Ubiquitin carboxyl-terminal hydrolase (CELE_T24B8.7), Caenorhabditis elegans

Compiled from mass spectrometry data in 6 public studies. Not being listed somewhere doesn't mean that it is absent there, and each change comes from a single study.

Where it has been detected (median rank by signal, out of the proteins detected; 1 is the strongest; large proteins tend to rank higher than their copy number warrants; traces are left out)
• whole animal; no. 1600 of 6000 (1 study)
• young adult; no. 1900 of 5200 (2 studies, 1700 to 2200)
• whole organism; no. 3000 of 4500 (1 study)

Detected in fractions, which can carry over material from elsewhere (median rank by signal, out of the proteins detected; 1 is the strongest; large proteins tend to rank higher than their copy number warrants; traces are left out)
• whole-animal lysate, soluble fraction; no. 1100 of 4000 (1 study)

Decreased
• added Sip1 vs no added chaperone, in insoluble fraction of lysate from non-synchronized hsp-17 deletion Caenorhabditis elegans heated at 37 °C: 1.9-fold (n=4)
• cisplatin (300 ug/ml, 6 h) vs untreated, in 1-day-old adult Caenorhabditis elegans wild-type worms: 1.6-fold (n=4)

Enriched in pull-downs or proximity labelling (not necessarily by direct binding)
• DAF-16::TurboID pull-down in daf-2(e1370) vs control line pull-down, in streptavidin pull-downs of biotinylated proteins from whole Caenorhabditis elegans animals: 37-fold (n=3)
• Sip1 pull-down vs pre-immune serum control, at 20 °C, in antiserum co-immunoprecipitations from lysate of mixed-stage Caenorhabditis elegans worms: quantified only in Sip1 20 °C (n=3)
• Hsp16.2 pull-down vs pre-immune serum control, at 20 °C, in antiserum co-immunoprecipitations from lysate of mixed-stage Caenorhabditis elegans worms: quantified only in Hsp16.2 20 °C (n=3)